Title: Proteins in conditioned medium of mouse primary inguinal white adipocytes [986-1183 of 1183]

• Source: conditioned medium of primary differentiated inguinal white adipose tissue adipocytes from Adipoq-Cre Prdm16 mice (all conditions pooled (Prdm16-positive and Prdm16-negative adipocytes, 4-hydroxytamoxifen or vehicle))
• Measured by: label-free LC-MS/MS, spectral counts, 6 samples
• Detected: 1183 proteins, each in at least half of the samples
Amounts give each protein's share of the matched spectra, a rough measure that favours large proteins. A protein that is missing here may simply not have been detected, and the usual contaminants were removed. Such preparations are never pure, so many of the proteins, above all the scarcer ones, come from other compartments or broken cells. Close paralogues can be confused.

Protein canopy homolog 4 (Cnpy4) [Q8BQ47]: 37 ppm, seen in 5 of 6, known location: secreted; Splicing factor 3A subunit 2 (Sf3a2) [Q7TN25]: 37 ppm; Lipoma-preferred partner homolog (Lpp) [Q8BFW7]: 37 ppm, known location: nucleus and cytoplasm; Adenosylhomocysteinase (Ahcy) [P50247]: 37 ppm, seen in 5 of 6, known location: cytoplasm and melanosome; Calcyclin-binding protein (Cacybp) [Q9CXW3]: 37 ppm, known location: nucleus and cytoplasm; Interleukin-1 receptor antagonist protein (Il1rn) [P25085]: 37 ppm, known location: secreted and cytoplasm; Cofilin-2 (Cfl2) [P45591]: 37 ppm, seen in 5 of 6, known location: nucleus and cytoplasm; Phosphoserine phosphatase (Psph) [Q99LS3]: 37 ppm, known location: cytoplasm and cytosol; Phosphatidylinositol transfer protein beta isoform (Pitpnb) [Q8JZZ5]: 37 ppm, seen in 5 of 6; AP-1 complex subunit mu-1 (Ap1m1/Ap1m2) [P35585]: 36 ppm, known location: Golgi and cytoplasmic vesicle; Bcl-2-like protein 13 (Bcl2l13) [P59017]: 36 ppm, seen in 3 of 6, known location: mitochondrion; Asporin (Aspn) [Q99MQ4]: 35 ppm, seen in 4 of 6, known location: secreted and extracellular space; Protein HEG homolog 1 (Heg1) [A0A338P6D4]: 35 ppm; Thimet oligopeptidase (Thop1) [A0A0R4IZY0]: 35 ppm; Nucleoprotein TPR (Tpr) [F6ZDS4]: 35 ppm, known location: nucleus and nuclear pore complex; Nuclear autoantigenic sperm protein (Nasp) [Q99MD9]: 35 ppm, known location: cytoplasm and nucleus; Hexokinase-1 (Hk1) [P17710]: 35 ppm, known location: mitochondrion and cytoplasm; Interferon-activable protein 204 (Ifi204/Ifi211) [P0DOV2]: 35 ppm, known location: nucleus and nucleolus; Vesicle-trafficking protein SEC22b (Sec22b) [O08547]: 34 ppm, known location: endoplasmic reticulum and Golgi; Twinfilin-2 (Twf2) [Q9Z0P5]: 34 ppm, known location: cytoplasm and cytoskeleton; Small nuclear ribonucleoprotein Sm D1 (Snrpd1) [P62315]: 34 ppm, seen in 5 of 6, known location: cytoplasm and cytosol; Heat shock protein 75 kDa, mitochondrial (Trap1) [Q9CQN1]: 34 ppm, seen in 4 of 6, known location: mitochondrion; Tubulin beta-6 chain (Tubb6) [Q922F4]: 33 ppm, known location: cytoplasm and cytoskeleton; Fibulin-7 (Fbln7) [Q501P1]: 32 ppm, seen in 4 of 6, known location: secreted and extracellular space.
Exostosin-2 (Ext2) [P70428]: 32 ppm, known location: Golgi and endoplasmic reticulum; SAP domain-containing ribonucleoprotein (Sarnp) [Q9D1J3]: 32 ppm, known location: nucleus; Calponin-2 (Cnn2) [Q08093]: 32 ppm; Aldehyde dehydrogenase family 16 member A1 (Aldh16a1) [Q571I9]: 32 ppm; V-type proton ATPase subunit E 1 (Atp6v1e1) [P50518]: 32 ppm, known location: apical cell membrane and cytoplasmic vesicle; Thioredoxin, mitochondrial (Txn2) [P97493]: 32 ppm, seen in 5 of 6, known location: mitochondrion; Insulin-like growth factor-binding protein 2 (Igfbp2) [P47877]: 32 ppm, seen in 5 of 6, known location: secreted; Splicing factor 3A subunit 1 (Sf3a1) [Q8K4Z5]: 31 ppm, known location: nucleus; COP9 signalosome complex subunit 1 (Gps1) [Q99LD4]: 31 ppm, seen in 5 of 6, known location: cytoplasm and nucleus; Eukaryotic translation initiation factor 6 (Eif6) [O55135]: 31 ppm, seen in 5 of 6, known location: cytoplasm and nucleus; V-type proton ATPase subunit H (Atp6v1h) [Q8BVE3]: 31 ppm, known location: cytoplasmic vesicle and clathrin-coated vesicle membrane; Acylphosphatase-2 (Acyp2) [P56375]: 31 ppm, seen in 4 of 6; 26S proteasome non-ATPase regulatory subunit 4 (Psmd4) [O35226]: 31 ppm, seen in 5 of 6; Platelet-activating factor acetylhydrolase IB subunit beta (Pafah1b1) [P63005]: 31 ppm, seen in 4 of 6, known location: cytoplasm and cytoskeleton; Fc receptor-like S, scavenger receptor (Fcrl2) [Q91YK7]: 30 ppm, seen in 4 of 6; Protein Niban 1 (Niban1) [Q3UW53]: 30 ppm, known location: cytoplasm and membrane; small monomeric GTPase (Rac1) [K7Q7T7]: 30 ppm, seen in 5 of 6; Endoplasmic reticulum aminopeptidase 1 (Erap1) [A0A1Y7VMT6]: 30 ppm; Dedicator of cytokinesis protein 7 (Dock7) [Q8R1A4]: 30 ppm, seen in 4 of 6, known location: cell projection and axon; Leucine-rich HEV glycoprotein (Lrg1) [Q91XL1]: 29 ppm, seen in 5 of 6; Syntaxin-7 (Stx7) [Q9DCE1]: 29 ppm; Phosphopentomutase (Pgm2) [Q7TSV4]: 29 ppm, known location: cytoplasm and cytosol; Aspartate--tRNA ligase, cytoplasmic (Dars1) [Q922B2]: 29 ppm, known location: cytoplasm; 182 kDa tankyrase-1-binding protein (Tnks1bp1) [P58871]: 29 ppm, seen in 5 of 6, known location: nucleus and cytoplasm.
ATP-dependent RNA helicase DHX15 (Dhx15) [O35286]: 29 ppm, known location: nucleus and nucleolus; Large ribosomal subunit protein eL22 (Rpl22) [P67984]: 29 ppm, known location: cytoplasm; Thioredoxin-like protein 1 (Txnl1) [Q8CDN6]: 29 ppm, seen in 5 of 6, known location: cytoplasm and nucleus; DNA repair nuclease/redox regulator APEX1 (Apex1) [F6QA74]: 29 ppm; Hydroxyacylglutathione hydrolase, mitochondrial (Hagh) [Q99KB8]: 29 ppm, seen in 5 of 6, known location: mitochondrion and cytoplasm; Far upstream element-binding protein 1 (Fubp1) [A0A0G2JGW9]: 28 ppm, seen in 5 of 6; 1-acylglycerol-3-phosphate O-acyltransferase ABHD5 (Abhd5) [Q9DBL9]: 28 ppm, seen in 3 of 6, known location: cytoplasm and lipid droplet; Neural cell adhesion molecule 1 (Ncam1) [A0A0A6YY91]: 27 ppm, seen in 4 of 6; LRP chaperone MESD (Mesd) [Q9ERE7]: 27 ppm, known location: endoplasmic reticulum; Glutathione S-transferase Mu 5 (Gstm5) [P48774]: 27 ppm, seen in 5 of 6, known location: cytoplasm; Proprotein convertase subtilisin/kexin type 9 (Pcsk9) [Q80W65]: 27 ppm, seen in 5 of 6, known location: cytoplasm and secreted; Disintegrin and metalloproteinase domain-containing protein 19 (Adam19) [O35674]: 27 ppm, known location: membrane; Collagen alpha-1(II) chain (Col2a1) [P28481]: 27 ppm, seen in 5 of 6, known location: secreted and extracellular space; Large ribosomal subunit protein uL22 (Rpl17) [Q505B1]: 26 ppm; Apoptosis inhibitor 5 (Api5) [O35841]: 26 ppm, seen in 5 of 6, known location: nucleus and cytoplasm; Small ribosomal subunit protein uS11 (Rps14) [P62264]: 26 ppm, seen in 5 of 6, known location: cytoplasm and nucleus; Clusterin (Clu) [Q06890]: 26 ppm, seen in 5 of 6, known location: secreted and nucleus; Glyoxylate reductase/hydroxypyruvate reductase (Grhpr) [Q91Z53]: 26 ppm; Activated macrophage/microglia WAP domain protein (Wfdc17) [Q5SSJ1]: 26 ppm, seen in 4 of 6; Propionyl-CoA carboxylase beta chain, mitochondrial (Pccb) [Q99MN9]: 26 ppm, seen in 5 of 6, known location: mitochondrion; Catalase (Cat) [P24270]: 26 ppm, seen in 3 of 6, known location: peroxisome; Beta-1,3-N-acetylglucosaminyltransferase lunatic fringe (Lfng) [O09010]: 25 ppm, seen in 3 of 6, known location: Golgi; Envelope polyprotein (env) [A0A345IT91]: 25 ppm, seen in 4 of 6; Dipeptidase 2 (Dpep2) [Q8C255]: 25 ppm, seen in 4 of 6, known location: membrane.
Fibrinogen C-terminal domain-containing protein (Angpt4) [Q3U486]: 25 ppm, seen in 4 of 6; NSFL1 cofactor p47 (Nsfl1c) [Q9CZ44]: 25 ppm, seen in 5 of 6, known location: nucleus and Golgi; Transmembrane protease serine 13 (Tmprss13) [Q5U405]: 25 ppm, seen in 4 of 6, known location: cell membrane and secreted; Histone-binding protein RBBP7 (Rbbp7) [Q60973]: 25 ppm, seen in 3 of 6, known location: nucleus; Dual specificity mitogen-activated protein kinase kinase 1 (Map2k1) [P31938]: 24 ppm, known location: cytoplasm and cytoskeleton; Lamina-associated polypeptide 2, isoforms beta/delta/epsilon/gamma (Tmpo) [Q61029]: 24 ppm, seen in 5 of 6, known location: nucleus and chromosome; Four and a half LIM domains protein 3 (Fhl3) [Q9R059]: 24 ppm, seen in 4 of 6, known location: nucleus and cytoplasm; Alpha-L-iduronidase (Idua) [P48441]: 24 ppm, seen in 5 of 6, known location: lysosome; Platelet-derived growth factor receptor alpha (Pdgfra) [P26618]: 24 ppm, known location: cell membrane and cell projection; MAP7 domain-containing protein 1 (Map7d1) [A2AJI0]: 24 ppm, known location: cytoplasm and cytoskeleton; Large ribosomal subunit protein eL14 (Rpl14) [Q9CWK0]: 24 ppm; Nicotinamide N-methyltransferase (Nnmt) [O55239]: 24 ppm, seen in 4 of 6, known location: cytoplasm; Succinate dehydrogenase [ubiquinone] flavoprotein subunit, mitochondrial (Sdha) [Q8K2B3]: 24 ppm, seen in 5 of 6, known location: mitochondrion; Sorbitol dehydrogenase (Sord) [Q64442]: 24 ppm, seen in 4 of 6, known location: mitochondrion and cell projection; Nucleotide exchange factor SIL1 (Sil1) [Q9EPK6]: 23 ppm, known location: endoplasmic reticulum; Vesicle-associated membrane protein-associated protein B (Vapb) [Q9QY76]: 23 ppm, seen in 3 of 6, known location: endoplasmic reticulum; Isocitrate dehydrogenase (Idh3b) [Q91VA7]: 23 ppm, seen in 3 of 6; Predicted gene 45808 (Gm45808) [A0A1B0GSH8]: 23 ppm, seen in 3 of 6; Tropomodulin-3 (Tmod3) [Q9JHJ0]: 23 ppm, seen in 4 of 6, known location: cytoplasm and cytoskeleton; Long-chain-fatty-acid--CoA ligase 1 (Acsl1) [P41216]: 23 ppm, seen in 3 of 6, known location: mitochondrion and peroxisome; Complement C1q tumor necrosis factor-related protein 3 (C1qtnf3) [Q9ES30]: 22 ppm, seen in 3 of 6, known location: secreted; Transcription elongation factor A protein 1 (Tcea1) [P10711]: 22 ppm, known location: nucleus; Titin (Ttn) [A0A5K1VVQ9]: 22 ppm, seen in 5 of 6; Neogenin (Neo1) [P97798]: 22 ppm, seen in 5 of 6, known location: cell membrane.
Large ribosomal subunit protein uL30 (Rpl7) [F6XI62]: 22 ppm, seen in 5 of 6; type I protein arginine methyltransferase (Prmt1) [A0A171KXD3]: 22 ppm, seen in 4 of 6; MOB kinase activator 1A (Mob1a/Mob1b) [Q921Y0]: 22 ppm, seen in 5 of 6; Selenide, water dikinase 1 (Sephs1) [Q6NZN9]: 21 ppm; Vasorin (Vasn) [Q9CZT5]: 21 ppm, seen in 5 of 6, known location: membrane; Kininogen 2 (Kng2) [Q6S9I0]: 21 ppm; Neuroplastin (Nptn) [P97300]: 21 ppm, seen in 5 of 6, known location: cell membrane and postsynaptic density; Thy-1 membrane glycoprotein (Thy1) [P01831]: 21 ppm, seen in 4 of 6, known location: cell membrane; Serine hydrolase BPHL (Bphl) [Q8R164]: 21 ppm, known location: mitochondrion; Bifunctional purine biosynthesis protein ATIC (Atic) [Q9CWJ9]: 21 ppm, known location: cytoplasm and cytosol; Catenin alpha-1 (Ctnna1) [Q6NV50]: 21 ppm; Vasodilator-stimulated phosphoprotein (Vasp) [P70460]: 21 ppm, seen in 5 of 6, known location: cytoplasm and cytoskeleton; small monomeric GTPase (Rap1a) [C5H0E9]: 21 ppm; DNA-damage inducible protein 2 (Ddi2) [A0ABA7IXF2]: 21 ppm, seen in 5 of 6; Cytoplasmic FMR1-interacting protein (Cyfip1) [A0A0R4J119]: 21 ppm, seen in 5 of 6; PH domain-containing protein (Fermt2) [Q3TLE2]: 21 ppm, seen in 5 of 6; Ankyrin repeat domain-containing protein 31 (Ankrd31) [A0A140LI88]: 21 ppm, seen in 5 of 6, known location: nucleus and chromosome; Carboxymethylenebutenolidase homolog (Cmbl) [Q8R1G2]: 21 ppm, seen in 4 of 6, known location: cytoplasm and cytosol; Cartilage oligomeric matrix protein (Q8VI54): 20 ppm, seen in 3 of 6; ADP-ribosylation factor 4 (Arf4) [P61750]: 20 ppm, seen in 3 of 6, known location: Golgi and membrane; Platelet-derived growth factor receptor beta (Pdgfrb) [Q7TMR8]: 20 ppm, seen in 3 of 6; ABI family member 3 binding protein (Abi3bp) [A0A338P6S8]: 19 ppm, seen in 3 of 6; Adenosine deaminase (Ada) [Q4FJZ7]: 19 ppm, seen in 4 of 6; ADAM metallopeptidase domain 12 (Adam12) [D3Z117]: 19 ppm, seen in 4 of 6.
Large ribosomal subunit protein eL15 (Rpl15) [Q9CZM2]: 19 ppm, seen in 5 of 6, known location: cytoplasm; Calponin-3 (Cnn3) [Q9DAW9]: 19 ppm, seen in 5 of 6; Small nuclear ribonucleoprotein-associated protein N (Snrpn) [P63163]: 19 ppm, seen in 5 of 6, known location: nucleus; Eukaryotic translation initiation factor 3 subunit M (Eif3m) [Q99JX4]: 19 ppm, seen in 5 of 6, known location: cytoplasm; Serine/threonine-protein phosphatase (Ppp3cb) [E9Q6P2]: 19 ppm, seen in 5 of 6; Leukemia inhibitory factor receptor (Lifr) [P42703]: 18 ppm, seen in 4 of 6, known location: cell membrane and secreted; COP9 signalosome complex subunit 2 (Cops2) [P61202]: 18 ppm, known location: cytoplasm and nucleus; Ras-related protein Rab-7a (Rab7a) [P51150]: 18 ppm, seen in 5 of 6, known location: cytoplasmic vesicle and phagosome membrane; Hexokinase-3 (Hk3) [Q3TVQ4]: 18 ppm, seen in 5 of 6; Apoptosis-associated speck-like protein containing a CARD (Pycard) [Q54AA2]: 18 ppm, seen in 3 of 6; 3-hydroxyisobutyrate dehydrogenase, mitochondrial (Hibadh) [Q99L13]: 18 ppm, seen in 3 of 6, known location: mitochondrion; Isoleucine--tRNA ligase, mitochondrial (Iars2) [Q8BIJ6]: 18 ppm, seen in 3 of 6, known location: mitochondrion; A disintegrin and metalloproteinase with thrombospondin motifs 15 (Adamts15) [P59384]: 16 ppm, seen in 4 of 6, known location: secreted and extracellular space; Integrin alpha-M (Itgam) [P05555]: 16 ppm, seen in 5 of 6, known location: cell membrane and membrane raft; Fibroblast growth factor receptor 1 (Fgfr1) [P16092]: 16 ppm, seen in 5 of 6, known location: cell membrane and nucleus; Ubiquitin-conjugating enzyme E2 H (Ube2h) [P62257]: 16 ppm, seen in 4 of 6; Large ribosomal subunit protein uL2 (Rpl8) [P62918]: 16 ppm, seen in 5 of 6, known location: cytoplasm; Follistatin-related protein 3 (Fstl3) [Q9EQC7]: 16 ppm, seen in 4 of 6, known location: secreted and nucleus; Ubiquilin-2 (Ubqln2) [Q9QZM0]: 16 ppm, known location: cytoplasm and nucleus; N-alpha-acetyltransferase 25, NatB auxiliary subunit (Naa25) [Q8BWZ3]: 16 ppm, seen in 4 of 6, known location: cytoplasm; Kinesin-like protein KIF2C (Kif2c) [Q922S8]: 16 ppm, seen in 4 of 6, known location: cytoplasm and cytoskeleton; Activated RNA polymerase II transcriptional coactivator p15 (Sub1) [P11031]: 16 ppm, seen in 4 of 6, known location: nucleus; Phospholipase A-2-activating protein (Plaa) [P27612]: 16 ppm, known location: nucleus and cytoplasm; Protein transport protein Sec23B (Sec23b) [Q9D662]: 16 ppm, seen in 4 of 6, known location: cytoplasmic vesicle and copii-coated vesicle membrane.
Ribosyldihydronicotinamide dehydrogenase [quinone] (Nqo2) [Q9JI75]: 16 ppm, seen in 4 of 6, known location: cytoplasm; Protein NDRG2 (Ndrg2) [Q9QYG0]: 16 ppm, seen in 3 of 6, known location: cytoplasm and perinuclear region; Methanethiol oxidase (Selenbp1) [P17563]: 16 ppm, seen in 4 of 6, known location: nucleus and cytoplasm; Ubiquinone biosynthesis protein COQ9, mitochondrial (Coq9) [Q8K1Z0]: 15 ppm, seen in 3 of 6, known location: mitochondrion; Glomulin (Glmn) [Q8BZM1]: 14 ppm, seen in 4 of 6; ADP-ribosylation factor GTPase-activating protein 1 (Arfgap1) [Q9EPJ9]: 14 ppm, seen in 4 of 6, known location: cytoplasm and Golgi; Prolactin-2C2 (Prl2c2) [P04095]: 14 ppm, seen in 4 of 6, known location: secreted and endoplasmic reticulum; Talin-2 (Tln2) [Q71LX4]: 14 ppm, seen in 3 of 6, known location: cytoplasm and cell junction; Interleukin enhancer-binding factor 3 (Ilf3) [Q9Z1X4]: 13 ppm, seen in 4 of 6, known location: nucleus and nucleolus; Dynamin-2 (Dnm2) [P39054]: 13 ppm, seen in 4 of 6, known location: cytoplasm and cytoskeleton; Large ribosomal subunit protein eL21 (Rpl21) [O09167]: 13 ppm, seen in 4 of 6, known location: cytoplasm and cytosol; Early endosome antigen 1 (Eea1) [Q8BL66]: 13 ppm, seen in 5 of 6, known location: cytoplasm and early endosome membrane; Ran-binding protein 3 (Ranbp3) [Q9CT10]: 13 ppm, seen in 5 of 6, known location: cytoplasm and nucleus; Cytokine receptor-like factor 1 (Crlf1) [Q9JM58]: 13 ppm, seen in 4 of 6, known location: secreted; WD repeat-containing protein 81 (Wdr81) [Q5ND34]: 13 ppm, seen in 3 of 6, known location: early endosome membrane and late endosome membrane; Alpha-parvin (Parva) [Q9EPC1]: 13 ppm, seen in 5 of 6, known location: cell junction and focal adhesion; COP9 signalosome complex subunit 7a (Cops7a) [Q9CZ04]: 13 ppm, seen in 4 of 6, known location: cytoplasm and nucleus; Pyruvate dehydrogenase E1 component subunit alpha, somatic form, mitochondrial (Pdha1) [P35486]: 13 ppm, seen in 3 of 6, known location: mitochondrion; NFU1 iron-sulfur cluster scaffold homolog, mitochondrial (Nfu1) [Q9QZ23]: 13 ppm, seen in 4 of 6, known location: mitochondrion and cytoplasm; Bis(5'-nucleosyl)-tetraphosphatase [asymmetrical] (Nudt2) [P56380]: 13 ppm, seen in 5 of 6; Alcohol dehydrogenase class-3 (Adh5) [P28474]: 13 ppm, seen in 4 of 6, known location: cytoplasm; SEC24 homolog C, COPII coat complex component (Sec24c) [A0A286YDI8]: 13 ppm, seen in 3 of 6; Exportin-2 (Cse1l) [Q9ERK4]: 13 ppm, seen in 4 of 6, known location: cytoplasm and nucleus; Lysophosphatidic acid phosphatase type 6 (Acp6) [Q8BP40]: 13 ppm, seen in 3 of 6, known location: mitochondrion.
Sorting nexin-2 (Snx2) [Q9CWK8]: 13 ppm, seen in 3 of 6, known location: early endosome membrane and cell projection; Pyruvate dehydrogenase E1 component subunit beta, mitochondrial (Pdhb) [Q9D051]: 13 ppm, seen in 3 of 6, known location: mitochondrion; Ornithine aminotransferase, mitochondrial (Oat) [P29758]: 13 ppm, seen in 4 of 6, known location: mitochondrion; Serum amyloid A-3 protein (Saa3) [P04918]: 11 ppm, seen in 4 of 6, known location: secreted; Induced myeloid leukemia cell differentiation protein Mcl-1 homolog (Mcl1) [P97287]: 11 ppm, seen in 3 of 6, known location: membrane and cytoplasm; Interferon-activable protein 211 (Ifi211) [P0DOV1]: 11 ppm, seen in 3 of 6, known location: nucleus; Desmoplakin (Dsp) [E9Q557]: 11 ppm, seen in 4 of 6, known location: cell junction and desmosome; 2-iminobutanoate/2-iminopropanoate deaminase (Rida) [P52760]: 11 ppm, seen in 4 of 6, known location: cytoplasm and nucleus; Heat shock 70 kDa protein 1A (Hspa1a/Hspa1b) [Q61696]: 10 ppm, seen in 4 of 6, known location: cytoplasm and nucleus; Collagen alpha-1(XI) chain (Col11a1) [Q61245]: 10 ppm, seen in 3 of 6, known location: secreted and extracellular space; Coatomer subunit zeta-1 (Copz1) [P61924]: 10 ppm, seen in 3 of 6, known location: cytoplasm and Golgi; 26S proteasome non-ATPase regulatory subunit 5 (Psmd5) [Q8BJY1]: 10 ppm, seen in 3 of 6; Eukaryotic translation initiation factor 3 subunit L (Eif3l) [Q8QZY1]: 10 ppm, seen in 3 of 6, known location: cytoplasm; Protocadherin gamma-C3 (Pcdhgc3) [Q91XX1]: 8.4 ppm, seen in 3 of 6; cAMP-dependent protein kinase type II-alpha regulatory subunit (Prkar2a/Prkar2b) [P12367]: 8.2 ppm, seen in 3 of 6, known location: cytoplasm and cell membrane; Junction plakoglobin (Jup) [Q02257]: 8.2 ppm, seen in 3 of 6, known location: cell junction and adherens junction; TSC22 domain family protein 2 (Tsc22d2) [E9Q7M2]: 8.1 ppm, seen in 3 of 6; Intersectin-1 (Itsn1) [Q9Z0R4]: 8 ppm, seen in 3 of 6, known location: endomembrane system and synapse; Aminoacyl tRNA synthase complex-interacting multifunctional protein 1 (Aimp1) [P31230]: 7.8 ppm, seen in 3 of 6, known location: nucleus and cytoplasm; Mitochondrial peptide methionine sulfoxide reductase (Msra) [Q9D6Y7]: 7.8 ppm, seen in 3 of 6, known location: mitochondrion and cytoplasm; UBX domain-containing protein 1 (Ubxn1) [Q922Y1]: 7.8 ppm, seen in 3 of 6, known location: cytoplasm; Protein Noxp20 (Fam114a1) [Q9D281]: 7.8 ppm, seen in 3 of 6, known location: cytoplasm; Breast cancer type 2 susceptibility protein homolog (Brca2) [P97929]: 7.8 ppm, seen in 3 of 6, known location: nucleus and cytoplasm; Sialoadhesin (Siglec1) [H9KUZ3]: 7.8 ppm, seen in 3 of 6.
All-trans-retinol dehydrogenase [NAD(+)] ADH7 (Adh7/Adh5) [Q64437]: 5.6 ppm, seen in 3 of 6, known location: cytoplasm; C-Jun-amino-terminal kinase-interacting protein 4 (Spag9) [Q58A65]: 5.5 ppm, seen in 3 of 6, known location: cytoplasm and perinuclear region; ADAMTS-like protein 4 (Adamtsl4) [Q80T21]: 5.5 ppm, seen in 3 of 6, known location: secreted and extracellular space; Eukaryotic translation initiation factor 3 subunit C (Eif3c) [Q8R1B4]: 5.4 ppm, seen in 3 of 6, known location: cytoplasm; Protein ELYS (Ahctf1) [Q8CJF7]: 5.3 ppm, seen in 3 of 6, known location: chromosome and centromere; Spondin-1 (Spon1) [Q8VCC9]: 5.2 ppm, seen in 3 of 6, known location: secreted and extracellular space.